Title: glycogenin glucosyltransferase (GYG1), Felis catus [A0A337S2C5]

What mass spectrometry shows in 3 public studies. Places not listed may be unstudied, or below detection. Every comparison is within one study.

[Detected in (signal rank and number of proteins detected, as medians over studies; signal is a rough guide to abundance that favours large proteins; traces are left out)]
- oocytes | rank 91 of 3200 (1 study)
- skeletal muscle | rank 260 of 2100 (1 study)
- blood serum | rank 380 of 1600 (1 study)